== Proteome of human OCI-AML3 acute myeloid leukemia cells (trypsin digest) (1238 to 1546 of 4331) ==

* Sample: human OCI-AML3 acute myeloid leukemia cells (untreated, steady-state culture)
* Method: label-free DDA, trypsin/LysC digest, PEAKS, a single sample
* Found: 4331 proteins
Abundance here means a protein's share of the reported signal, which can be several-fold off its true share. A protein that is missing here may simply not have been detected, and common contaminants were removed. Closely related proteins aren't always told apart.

* Metal cation symporter ZIP14 (SLC39A14) [Q15043] | 79 ppm
* Ragulator complex protein LAMTOR5 (LAMTOR5) [O43504] | 79 ppm
* GEM-interacting protein (GMIP) [Q9P107] | 79 ppm
* La-related protein 7 (LARP7) [Q4G0J3] | 79 ppm
* Protein Dr1 (DR1) [Q01658] | 79 ppm
* Small ribosomal subunit protein mS22 (MRPS22) [P82650] | 79 ppm
* Sulfide:quinone oxidoreductase, mitochondrial (SQOR) [Q9Y6N5] | 79 ppm
* E3 ubiquitin-protein ligase ZNF598 (ZNF598) [Q86UK7] | 78 ppm
* Splicing factor 45 (RBM17) [Q96I25] | 78 ppm
* AP-1 complex subunit mu-1 (AP1M1) [Q9BXS5] | 77 ppm
* Guanine nucleotide-binding protein subunit alpha-13 (GNA13) [Q14344] | 77 ppm
* Deoxynucleotidyltransferase terminal-interacting protein 2 (DNTTIP2) [Q5QJE6] | 77 ppm
* WD repeat and FYVE domain-containing protein 1 (WDFY1) [Q8IWB7] | 77 ppm
* Dihydroorotate dehydrogenase (quinone), mitochondrial (DHODH) [Q02127] | 77 ppm
* Msx2-interacting protein (SPEN) [Q96T58] | 77 ppm
* NADH dehydrogenase [ubiquinone] 1 alpha subcomplex subunit 9, mitochondrial (NDUFA9) [Q16795] | 77 ppm
* SAFB-like transcription modulator (SLTM) [Q9NWH9] | 77 ppm
* Triokinase/FMN cyclase (TKFC) [Q3LXA3] | 77 ppm
* WD repeat-containing protein 82 (WDR82) [Q6UXN9] | 77 ppm
* Sorting and assembly machinery component 50 homolog (SAMM50) [Q9Y512] | 77 ppm
* Lysophosphatidylcholine acyltransferase 1 (LPCAT1) [Q8NF37] | 77 ppm
* Cytoplasmic dynein 1 light intermediate chain 1 (DYNC1LI1) [Q9Y6G9] | 76 ppm
* PAT complex subunit CCDC47 (CCDC47) [Q96A33] | 76 ppm
* NADH dehydrogenase [ubiquinone] flavoprotein 3, mitochondrial (NDUFV3) [P56181] | 76 ppm
* Double-stranded RNA-binding protein Staufen homolog 1 (STAU1) [O95793] | 76 ppm
* Platelet-activating factor acetylhydrolase IB subunit beta (PAFAH1B1) [P43034] | 76 ppm
* 2-oxoglutarate dehydrogenase complex component E1 (OGDH) [Q02218] | 76 ppm
* D-dopachrome decarboxylase (DDT) [P30046] | 75 ppm
* Oxygen-dependent coproporphyrinogen-III oxidase, mitochondrial (CPOX) [P36551] | 75 ppm
* Protein transport protein Sec24D (SEC24D) [O94855] | 75 ppm
* Platelet glycoprotein 4 (CD36) [P16671] | 75 ppm
* Phosphatidylinositol 4,5-bisphosphate 3-kinase catalytic subunit gamma isoform (PIK3CG) [P48736] | 75 ppm
* Neuron navigator 3 (NAV3) [Q8IVL0] | 75 ppm
* Histone acetyltransferase type B catalytic subunit (HAT1) [O14929] | 75 ppm
* Cleavage and polyadenylation specificity factor subunit 2 (CPSF2) [Q9P2I0] | 75 ppm
* Kynurenine--oxoglutarate transaminase 3 (KYAT3) [Q6YP21] | 75 ppm
* Zinc finger protein 638 (ZNF638) [Q14966] | 75 ppm
* Signal peptidase complex subunit 3 (SPCS3) [P61009] | 75 ppm
* Protein MEMO1 (MEMO1) [Q9Y316] | 74 ppm
* Casein kinase I isoform alpha (CSNK1A1) [P48729] | 74 ppm
* Receptor expression-enhancing protein 5 (REEP5) [Q00765] | 74 ppm
* Small ribosomal subunit protein mS29 (DAP3) [P51398] | 74 ppm
* Secretory carrier-associated membrane protein 3 (SCAMP3) [O14828] | 74 ppm
* Gem-associated protein 4 (GEMIN4) [P57678] | 74 ppm
* Replication factor C subunit 2 (RFC2) [P35250] | 74 ppm
* Flavin reductase (NADPH) (BLVRB) [P30043] | 74 ppm
* Copine-2 (CPNE2) [Q96FN4] | 74 ppm
* ADP-ribosylation factor-like protein 6-interacting protein 1 (ARL6IP1) [Q15041] | 74 ppm
* Cytoplasmic FMR1-interacting protein 1 (CYFIP1) [Q7L576] | 74 ppm
* Very-long-chain (3R)-3-hydroxyacyl-CoA dehydratase 3 (HACD3) [Q9P035] | 74 ppm
* L-aminoadipate-semialdehyde dehydrogenase-phosphopantetheinyl transferase (AASDHPPT) [Q9NRN7] | 73 ppm
* Phosphoglucomutase-1 (PGM1) [P36871] | 73 ppm
* ATP-dependent DNA helicase Q1 (RECQL) [P46063] | 73 ppm
* Ribosome biogenesis protein NSA2 homolog (NSA2) [O95478] | 73 ppm
* U3 small nucleolar RNA-associated protein 6 homolog (UTP6) [Q9NYH9] | 73 ppm
* Serine hydroxymethyltransferase, mitochondrial (SHMT2) [P34897] | 73 ppm
* Probable ATP-dependent RNA helicase DDX47 (DDX47) [Q9H0S4] | 73 ppm
* 1-acyl-sn-glycerol-3-phosphate acyltransferase epsilon (AGPAT5) [Q9NUQ2] | 73 ppm
* Monofunctional C1-tetrahydrofolate synthase, mitochondrial (MTHFD1L) [Q6UB35] | 73 ppm
* Actin-related protein 2/3 complex subunit 5-like protein (ARPC5L) [Q9BPX5] | 73 ppm
* Lysine-specific histone demethylase 1A (KDM1A) [O60341] | 73 ppm
* Ribonuclease H2 subunit B (RNASEH2B) [Q5TBB1] | 73 ppm
* WD repeat-containing protein 3 (WDR3) [Q9UNX4] | 73 ppm
* Annexin A4 (ANXA4) [P09525] | 73 ppm
* Translation initiation factor eIF2B subunit beta (EIF2B2) [P49770] | 73 ppm
* Mitochondrial fission 1 protein (FIS1) [Q9Y3D6] | 72 ppm
* Hydroxymethylglutaryl-CoA lyase, mitochondrial (HMGCL) [P35914] | 72 ppm
* Chitinase domain-containing protein 1 (CHID1) [Q9BWS9] | 72 ppm
* Thioredoxin domain-containing protein 12 (TXNDC12) [O95881] | 72 ppm
* Myosin-binding protein H (MYBPH) [Q13203] | 72 ppm
* NADH dehydrogenase [ubiquinone] iron-sulfur protein 5 (NDUFS5) [O43920] | 72 ppm
* Protein phosphatase 3 catalytic subunit alpha (PPP3CA) [Q08209] | 72 ppm
* DNA repair protein XRCC1 (XRCC1) [P18887] | 72 ppm
* Septin-8 (SEPTIN8) [Q92599] | 72 ppm
* Acyl-coenzyme A thioesterase 8 (ACOT8) [O14734] | 72 ppm
* Rab3 GTPase-activating protein catalytic subunit (RAB3GAP1) [Q15042] | 72 ppm
* NF-kappa-B-repressing factor (NKRF) [O15226] | 72 ppm
* Cytochrome c oxidase subunit 7A2, mitochondrial (COX7A2) [P14406] | 72 ppm
* Cathepsin S (CTSS) [P25774] | 71 ppm
* Ribonuclease P protein subunit p29 (POP4) [O95707] | 71 ppm
* Set1/Ash2 histone methyltransferase complex subunit ASH2 (ASH2L) [Q9UBL3] | 71 ppm
* Apolipoprotein B receptor (APOBR) [Q0VD83] | 71 ppm
* NADH-cytochrome b5 reductase 1 (CYB5R1) [Q9UHQ9] | 71 ppm
* Protein SGT1 homolog (SUGT1) [Q9Y2Z0] | 71 ppm
* RRP15-like protein (RRP15) [Q9Y3B9] | 71 ppm
* Leupaxin (LPXN) [O60711] | 71 ppm
* Bifunctional coenzyme A synthase (COASY) [Q13057] | 71 ppm
* Lysophosphatidylserine lipase ABHD12 (ABHD12) [Q8N2K0] | 70 ppm
* Ribosome biogenesis protein WDR12 (WDR12) [Q9GZL7] | 70 ppm
* Chromosome alignment-maintaining phosphoprotein 1 (CHAMP1) [Q96JM3] | 70 ppm
* ATP-dependent clpX-like chaperone, mitochondrial (CLPX) [O76031] | 70 ppm
* Thioredoxin reductase 2, mitochondrial (TXNRD2) [Q9NNW7] | 70 ppm
* Ribosomal protein uL30-like (RPL7L1) [Q6DKI1] | 70 ppm
* Protein TFG (TFG) [Q92734] | 70 ppm
* Zinc finger Ran-binding domain-containing protein 2 (ZRANB2) [O95218] | 70 ppm
* Serine/threonine-protein kinase Nek9 (NEK9) [Q8TD19] | 70 ppm
* Protein BUD31 homolog (BUD31) [P41223] | 70 ppm
* Calcium homeostasis endoplasmic reticulum protein (CHERP) [Q8IWX8] | 69 ppm
* Ubiquitin-fold modifier-conjugating enzyme 1 (UFC1) [Q9Y3C8] | 69 ppm
* Glutathione S-transferase kappa 1 (GSTK1) [Q9Y2Q3] | 69 ppm
* Peptidyl-prolyl cis-trans isomerase F, mitochondrial (PPIF) [P30405] | 69 ppm
* Serine hydroxymethyltransferase, cytosolic (SHMT1) [P34896] | 69 ppm
* Prolyl endopeptidase (PREP) [P48147] | 69 ppm
* Insulin-degrading enzyme (IDE) [P14735] | 68 ppm
* Mitochondrial intermembrane space import and assembly protein 40 (CHCHD4) [Q8N4Q1] | 68 ppm
* CCAAT/enhancer-binding protein zeta (CEBPZ) [Q03701] | 68 ppm
* Mitochondrial 10-formyltetrahydrofolate dehydrogenase (ALDH1L2) [Q3SY69] | 68 ppm
* Leukocyte surface antigen CD53 (CD53) [P19397] | 68 ppm
* Pre-mRNA-splicing factor 38A (PRPF38A) [Q8NAV1] | 68 ppm
* Caspase-3 (CASP3) [P42574] | 67 ppm
* Casein kinase II subunit alpha' (CSNK2A2) [P19784] | 67 ppm
* Neutrophil cytosol factor 4 (NCF4) [Q15080] | 67 ppm
* Glutamine--fructose-6-phosphate aminotransferase [isomerizing] 1 (GFPT1) [Q06210] | 67 ppm
* RNA helicase aquarius (AQR) [O60306] | 67 ppm
* ATP-dependent RNA helicase DDX50 (DDX50) [Q9BQ39] | 67 ppm
* Protein FRG1 (FRG1) [Q14331] | 67 ppm
* HLA class I histocompatibility antigen, A alpha chain (HLA-A) [P04439] | 67 ppm
* Coiled-coil domain-containing protein 22 (CCDC22) [O60826] | 66 ppm
* Syndecan-2 (SDC2) [P34741] | 66 ppm
* Mitochondrial import inner membrane translocase subunit Tim13 (TIMM13) [Q9Y5L4] | 66 ppm
* GRAM domain-containing protein 4 (GRAMD4) [Q6IC98] | 66 ppm
* Large ribosomal subunit protein mL37 (MRPL37) [Q9BZE1] | 66 ppm
* Aldo-keto reductase family 1 member A1 (AKR1A1) [P14550] | 66 ppm
* Endoribonuclease LACTB2 (LACTB2) [Q53H82] | 66 ppm
* 26S proteasome non-ATPase regulatory subunit 8 (PSMD8) [P48556] | 66 ppm
* ZZ-type zinc finger-containing protein 3 (ZZZ3) [Q8IYH5] | 66 ppm
* Condensin complex subunit 3 (NCAPG) [Q9BPX3] | 66 ppm
* Kanadaptin (SLC4A1AP) [Q9BWU0] | 66 ppm
* Guanine nucleotide-binding protein-like 1 (GNL1) [P36915] | 66 ppm
* Zinc finger CCCH domain-containing protein 18 (ZC3H18) [Q86VM9] | 66 ppm
* Porphobilinogen deaminase (HMBS) [P08397] | 66 ppm
* Protein transport protein Sec24C (SEC24C) [P53992] | 66 ppm
* Bystin (BYSL) [Q13895] | 66 ppm
* Adipose-secreted signaling protein (ADISSP) [Q9GZN8] | 65 ppm
* DNA-directed RNA polymerase I subunit RPA43 (POLR1F) [Q3B726] | 65 ppm
* Hexokinase-1 (HK1) [P19367] | 65 ppm
* Pre-mRNA-splicing factor RBM22 (RBM22) [Q9NW64] | 65 ppm
* Beta-catenin-like protein 1 (CTNNBL1) [Q8WYA6] | 65 ppm
* La-related protein 4B (LARP4B) [Q92615] | 65 ppm
* Hydroxysteroid dehydrogenase-like protein 2 (HSDL2) [Q6YN16] | 65 ppm
* E3 ubiquitin-protein ligase BRE1A (RNF20) [Q5VTR2] | 65 ppm
* Oxysterol-binding protein-related protein 5 (OSBPL5) [Q9H0X9] | 65 ppm
* SH3 domain-containing kinase-binding protein 1 (SH3KBP1) [Q96B97] | 65 ppm
* Serine/threonine-protein kinase PRP4 homolog (PRP4K) [Q13523] | 65 ppm
* Protein Hook homolog 3 (HOOK3) [Q86VS8] | 64 ppm
* Phenylalanine--tRNA ligase alpha subunit (FARSA) [Q9Y285] | 64 ppm
* Probable ATP-dependent RNA helicase DDX10 (DDX10) [Q13206] | 64 ppm
* Small ribosomal subunit protein mS34 (MRPS34) [P82930] | 64 ppm
* CD99 antigen (CD99) [P14209] | 64 ppm
* Splicing factor 3B subunit 4 (SF3B4) [Q15427] | 64 ppm
* Histone deacetylase complex subunit SAP18 (SAP18) [O00422] | 64 ppm
* Leucine-rich repeat and calponin homology domain-containing protein 4 (LRCH4) [O75427] | 64 ppm
* Protein LSM14 homolog A (LSM14A) [Q8ND56] | 64 ppm
* Golgi phosphoprotein 3 (GOLPH3) [Q9H4A6] | 64 ppm
* GTP-binding protein 1 (GTPBP1) [O00178] | 64 ppm
* Serine/threonine-protein kinase N1 (PKN1) [Q16512] | 63 ppm
* Jupiter microtubule associated homolog 1 (JPT1) [Q9UK76] | 63 ppm
* Enoyl-CoA delta isomerase 1, mitochondrial (ECI1) [P42126] | 63 ppm
* HBS1-like protein (HBS1L) [Q9Y450] | 63 ppm
* Mitochondrial peptide methionine sulfoxide reductase (MSRA) [Q9UJ68] | 63 ppm
* ADP/ATP translocase 3 (SLC25A6) [P12236] | 62 ppm
* Translational activator of cytochrome c oxidase 1 (TACO1) [Q9BSH4] | 62 ppm
* Ras-related C3 botulinum toxin substrate 1 (RAC1) [P63000] | 62 ppm
* Peptidyl-prolyl cis-trans isomerase FKBP2 (FKBP2) [P26885] | 62 ppm
* Cullin-4A (CUL4A) [Q13619] | 62 ppm
* THO complex subunit 2 (THOC2) [Q8NI27] | 62 ppm
* NADH dehydrogenase [ubiquinone] 1 alpha subcomplex subunit 13 (NDUFA13) [Q9P0J0] | 62 ppm
* Neuroplastin (NPTN) [Q9Y639] | 62 ppm
* RNA polymerase-associated protein CTR9 homolog (CTR9) [Q6PD62] | 62 ppm
* Signal recognition particle 19 kDa protein (SRP19) [P09132] | 62 ppm
* Testis-expressed protein 264 (TEX264) [Q9Y6I9] | 62 ppm
* Deubiquitinating protein VCPIP1 (VCPIP1) [Q96JH7] | 61 ppm
* Tetratricopeptide repeat protein 1 (TTC1) [Q99614] | 61 ppm
* Sterol-4-alpha-carboxylate 3-dehydrogenase, decarboxylating (NSDHL) [Q15738] | 61 ppm
* Phosphoserine phosphatase (PSPH) [P78330] | 61 ppm
* A-kinase anchor protein 8-like (AKAP8L) [Q9ULX6] | 61 ppm
* Endothelial differentiation-related factor 1 (EDF1) [O60869] | 61 ppm
* Large ribosomal subunit protein bL19m (MRPL19) [P49406] | 61 ppm
* Peptidyl-prolyl cis-trans isomerase-like 4 (PPIL4) [Q8WUA2] | 61 ppm
* Tether containing UBX domain for GLUT4 (ASPSCR1) [Q9BZE9] | 61 ppm
* NADH dehydrogenase [ubiquinone] 1 alpha subcomplex subunit 5 (NDUFA5) [Q16718] | 60 ppm
* Dipeptidyl peptidase 4 (DPP4) [P27487] | 60 ppm
* D-beta-hydroxybutyrate dehydrogenase, mitochondrial (BDH1) [Q02338] | 60 ppm
* BolA-like protein 2 (BOLA2) [Q9H3K6] | 60 ppm
* Small ribosomal subunit protein uS7m (MRPS7) [Q9Y2R9] | 60 ppm
* Exosome complex component MTR3 (EXOSC6) [Q5RKV6] | 59 ppm
* Serine/threonine-protein phosphatase 2A 56 kDa regulatory subunit delta isoform (PPP2R5D) [Q14738] | 59 ppm
* Translocation protein SEC62 (SEC62) [Q99442] | 59 ppm
* Transformer-2 protein homolog alpha (TRA2A) [Q13595] | 59 ppm
* Transmembrane protein 33 (TMEM33) [P57088] | 59 ppm
* Apoptosis regulator BAX (BAX) [Q07812] | 59 ppm
* Cytochrome c1, heme protein, mitochondrial (CYC1) [P08574] | 59 ppm
* Arf-GAP with coiled-coil, ANK repeat and PH domain-containing protein 2 (ACAP2) [Q15057] | 59 ppm
* 182 kDa tankyrase-1-binding protein (TNKS1BP1) [Q9C0C2] | 59 ppm
* Damage-control phosphatase ARMT1 (ARMT1) [Q9H993] | 59 ppm
* Transportin-3 (TNPO3) [Q9Y5L0] | 59 ppm
* Cleavage and polyadenylation specificity factor subunit 3 (CPSF3) [Q9UKF6] | 59 ppm
* Importin-11 (IPO11) [Q9UI26] | 59 ppm
* Serine/threonine-protein kinase VRK1 (VRK1) [Q99986] | 59 ppm
* Nuclear inhibitor of protein phosphatase 1 (PPP1R8) [Q12972] | 58 ppm
* FAST kinase domain-containing protein 4 (TBRG4) [Q969Z0] | 58 ppm
* Cytochrome b-c1 complex subunit 7 (UQCRB) [P14927] | 58 ppm
* NADH dehydrogenase [ubiquinone] 1 subunit C2 (NDUFC2) [O95298] | 58 ppm
* Microsomal glutathione S-transferase 1 (MGST1) [P10620] | 58 ppm
* Spermine synthase (SMS) [P52788] | 58 ppm
* Non-secretory ribonuclease (RNASE2) [P10153] | 58 ppm
* NADH dehydrogenase [ubiquinone] 1 alpha subcomplex subunit 12 (NDUFA12) [Q9UI09] | 58 ppm
* Nicastrin (NCSTN) [Q92542] | 58 ppm
* T-complex protein 1 subunit gamma (CCT3) [P49368] | 58 ppm
* Ubiquitin-like protein ISG15 (ISG15) [P05161] | 58 ppm
* NudC domain-containing protein 1 (NUDCD1) [Q96RS6] | 58 ppm
* Alpha-ketoglutarate dehydrogenase component 4 (KGD4) [P82909] | 58 ppm
* C-C chemokine receptor type 1 (CCR1) [P32246] | 58 ppm
* Flotillin-1 (FLOT1) [O75955] | 57 ppm
* Nitric oxide synthase-interacting protein (NOSIP) [Q9Y314] | 57 ppm
* Transmembrane protein 43 (TMEM43) [Q9BTV4] | 57 ppm
* Nucleoporin Nup43 (NUP43) [Q8NFH3] | 57 ppm
* Mediator of RNA polymerase II transcription subunit 28 (MED28) [Q9H204] | 57 ppm
* Calcium load-activated calcium channel (TMCO1) [Q9UM00] | 57 ppm
* Kinesin-like protein KIFC1 (KIFC1) [Q9BW19] | 57 ppm
* NADH dehydrogenase [ubiquinone] 1 beta subcomplex subunit 9 (NDUFB9) [Q9Y6M9] | 57 ppm
* Small ribosomal subunit protein mS27 (MRPS27) [Q92552] | 57 ppm
* Cullin-2 (CUL2) [Q13617] | 57 ppm
* Zinc transporter SLC39A7 (SLC39A7) [Q92504] | 57 ppm
* Small ribosomal subunit protein uS9m (MRPS9) [P82933] | 56 ppm
* Bromodomain-containing protein 4 (BRD4) [O60885] | 56 ppm
* Glutaryl-CoA dehydrogenase, mitochondrial (GCDH) [Q92947] | 56 ppm
* 26S proteasome non-ATPase regulatory subunit 10 (PSMD10) [O75832] | 56 ppm
* Serine/threonine-protein phosphatase 1 regulatory subunit 10 (PPP1R10) [Q96QC0] | 56 ppm
* Calcium-binding protein 39 (CAB39) [Q9Y376] | 56 ppm
* Bcl-2-like protein 13 (BCL2L13) [Q9BXK5] | 56 ppm
* RNA-binding protein FXR1 (FXR1) [P51114] | 56 ppm
* Large ribosomal subunit protein uL11m (MRPL11) [Q9Y3B7] | 56 ppm
* Small subunit processome component 20 homolog (UTP20) [O75691] | 56 ppm
* DnaJ homolog subfamily B member 11 (DNAJB11) [Q9UBS4] | 56 ppm
* Phosphomannomutase 2 (PMM2) [O15305] | 56 ppm
* Amyloid beta A4 precursor protein-binding family B member 1-interacting protein (APBB1IP) [Q7Z5R6] | 56 ppm
* Cytoplasmic aconitate hydratase (ACO1) [P21399] | 56 ppm
* DNA ligase 3 (LIG3) [P49916] | 56 ppm
* Guanine nucleotide-binding protein G(i) subunit alpha-3 (GNAI3) [P08754] | 55 ppm
* ERO1-like protein alpha (ERO1A) [Q96HE7] | 55 ppm
* Cancer-related nucleoside-triphosphatase (NTPCR) [Q9BSD7] | 55 ppm
* 1,4-alpha-glucan-branching enzyme (GBE1) [Q04446] | 55 ppm
* Ubiquitin-conjugating enzyme E2 K (UBE2K) [P61086] | 55 ppm
* CCA tRNA nucleotidyltransferase 1, mitochondrial (TRNT1) [Q96Q11] | 55 ppm
* Large ribosomal subunit protein uL1m (MRPL1) [Q9BYD6] | 55 ppm
* tRNA (guanine-N(7)-)-methyltransferase (METTL1) [Q9UBP6] | 55 ppm
* SAM and SH3 domain-containing protein 3 (SASH3) [O75995] | 55 ppm
* Malectin (MLEC) [Q14165] | 55 ppm
* Translin-associated protein X (TSNAX) [Q99598] | 55 ppm
* Geranylgeranyl transferase type-2 subunit alpha (RABGGTA) [Q92696] | 55 ppm
* WD repeat-containing protein 46 (WDR46) [O15213] | 55 ppm
* Mediator of RNA polymerase II transcription subunit 29 (MED29) [Q9NX70] | 55 ppm
* Transcriptional repressor CTCF (CTCF) [P49711] | 55 ppm
* AP-1 complex subunit gamma-1 (AP1G1) [O43747] | 55 ppm
* Dynein light chain 1, cytoplasmic (DYNLL1) [P63167] | 55 ppm
* Dr1-associated corepressor (DRAP1) [Q14919] | 55 ppm
* Thimet oligopeptidase (THOP1) [P52888] | 55 ppm
* DDB1- and CUL4-associated factor 8 (DCAF8) [Q5TAQ9] | 55 ppm
* Spliceosome associated factor 3, U4/U6 recycling protein (SART3) [Q15020] | 55 ppm
* Complement component C1q receptor (CD93) [Q9NPY3] | 54 ppm
* Beta-actin-like protein 2 (ACTBL2) [Q562R1] | 54 ppm
* Palmitoyl-protein thioesterase ABHD10, mitochondrial (ABHD10) [Q9NUJ1] | 54 ppm
* RNA-binding protein 27 (RBM27) [Q9P2N5] | 54 ppm
* Zinc finger protein ZPR1 (ZPR1) [O75312] | 54 ppm
* Copine-3 (CPNE3) [O75131] | 54 ppm
* Volume-regulated anion channel subunit LRRC8D (LRRC8D) [Q7L1W4] | 54 ppm
* Uridine 5'-monophosphate synthase (UMPS) [P11172] | 54 ppm
* Stimulator of interferon genes protein (STING1) [Q86WV6] | 54 ppm
* DnaJ homolog subfamily C member 21 (DNAJC21) [Q5F1R6] | 54 ppm
* Protein bicaudal D homolog 2 (BICD2) [Q8TD16] | 54 ppm
* LIM and senescent cell antigen-like-containing domain protein 1 (LIMS1) [P48059] | 54 ppm
* E3 ubiquitin-protein ligase CHIP (STUB1) [Q9UNE7] | 54 ppm
* Unconventional myosin-Ic (MYO1C) [O00159] | 54 ppm
* Deoxyhypusine synthase (DHPS) [P49366] | 54 ppm
* Histone deacetylase 1 (HDAC1) [Q13547] | 54 ppm
* Sepiapterin reductase (SPR) [P35270] | 54 ppm
* RNA polymerase II-associated protein 3 (RPAP3) [Q9H6T3] | 53 ppm
* Telomere-associated protein RIF1 (RIF1) [Q5UIP0] | 53 ppm
* Bleomycin hydrolase (BLMH) [Q13867] | 53 ppm
* U3 small nucleolar RNA-interacting protein 2 (RRP9) [O43818] | 53 ppm
* ATP-binding cassette sub-family B member 10, mitochondrial (ABCB10) [Q9NRK6] | 53 ppm
* Serine/threonine-protein kinase 10 (STK10) [O94804] | 53 ppm
* Targeting protein for Xklp2 (TPX2) [Q9ULW0] | 53 ppm
* Tumor susceptibility gene 101 protein (TSG101) [Q99816] | 53 ppm
* Syntaxin-12 (STX12) [Q86Y82] | 53 ppm
* Bifunctional UDP-N-acetylglucosamine 2-epimerase/N-acetylmannosamine kinase (GNE) [Q9Y223] | 53 ppm
* Torsin-1A-interacting protein 1 (TOR1AIP1) [Q5JTV8] | 53 ppm
* pre-mRNA 3' end processing protein WDR33 (WDR33) [Q9C0J8] | 53 ppm
* Hippocalcin-like protein 1 (HPCAL1) [P37235] | 52 ppm
* Very long chain fatty acid elongase 1 (ELOVL1) [Q9BW60] | 52 ppm
* Endophilin-B2 (SH3GLB2) [Q9NR46] | 52 ppm
* RNA-binding protein 28 (RBM28) [Q9NW13] | 52 ppm
* Ubiquitin carboxyl-terminal hydrolase 39 (USP39) [Q53GS9] | 52 ppm
* NEDD8-activating enzyme E1 catalytic subunit (UBA3) [Q8TBC4] | 52 ppm
* Thymidylate synthase (TYMS) [P04818] | 52 ppm
* Regulation of nuclear pre-mRNA domain-containing protein 1B (RPRD1B) [Q9NQG5] | 51 ppm
* Mesencephalic astrocyte-derived neurotrophic factor (MANF) [P55145] | 51 ppm
* REST corepressor 1 (RCOR1) [Q9UKL0] | 51 ppm
* Zinc finger CCCH-type antiviral protein 1 (ZC3HAV1) [Q7Z2W4] | 51 ppm
* Influenza virus NS1A-binding protein (IVNS1ABP) [Q9Y6Y0] | 51 ppm
* Transducin beta-like protein 3 (TBL3) [Q12788] | 51 ppm
* Utrophin (UTRN) [P46939] | 51 ppm
* Protein phosphatase 1 regulatory subunit 7 (PPP1R7) [Q15435] | 51 ppm
* CGG triplet repeat-binding protein 1 (CGGBP1) [Q9UFW8] | 51 ppm
* Transcription intermediary factor 1-alpha (TRIM24) [O15164] | 51 ppm
* Histone-arginine methyltransferase CARM1 (CARM1) [Q86X55] | 51 ppm
* Eukaryotic translation elongation factor 1 epsilon-1 (EEF1E1) [O43324] | 51 ppm
* Antigen peptide transporter 2 (TAP2) [Q03519] | 51 ppm